Title: Inmt, Indolethylamine N-methyltransferase in Rattus norvegicus

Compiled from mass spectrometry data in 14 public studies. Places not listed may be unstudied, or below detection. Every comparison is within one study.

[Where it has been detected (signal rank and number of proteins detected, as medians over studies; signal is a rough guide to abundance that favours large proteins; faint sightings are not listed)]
  kidney tubules	rank 890 of 5900 (1 study)
  kidney	rank 1100 of 6200 (4 studies, 800 to 1700)
  glomerulus	rank 1200 of 6200 (1 study)
  urine	rank 790 of 1900 (1 study)
  lung	rank 1900 of 7600 (2 studies, 1600 to 2200)
  liver	rank 2000 of 4100 (5 studies, 420 to 2200)
  neurointermediate lobe of pituitary	rank 2700 of 7400 (2 studies, 2500 to 2900)

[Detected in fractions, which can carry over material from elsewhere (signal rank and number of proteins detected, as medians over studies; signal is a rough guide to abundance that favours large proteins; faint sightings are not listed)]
  juxtamedullary renal cortex, depleted of abundant proteins	rank 300 of 1500 (1 study)

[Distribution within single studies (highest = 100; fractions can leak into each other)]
  kidney 100, lung 53
  microvascular fragment spheroids 100, angiotumoroids 46

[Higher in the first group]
  angiotumoroid (tumor cells plus microvascular fragments) vs tumor cell spheroid [angiotumoroids of primary rat breast tumor cells co-cultured with adipose-derived microvascular fragments in low-attachment culture vs spheroids of primary rat breast tumor cells grown in low-attachment culture]: quantified only in Angiotumoroid (n=4)

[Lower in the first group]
  angiotumoroid (tumor cells plus microvascular fragments) vs microvascular fragment spheroid [angiotumoroids of primary rat breast tumor cells co-cultured with adipose-derived microvascular fragments in low-attachment culture vs spheroids of rat adipose-derived microvascular fragments grown in low-attachment culture]: 2-fold (n=4)

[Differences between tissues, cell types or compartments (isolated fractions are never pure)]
  lung vs kidney [Rattus norvegicus]: 2-fold lower (n=4)
  testis vs kidney [Rattus norvegicus]: quantified only in kidney (n=4)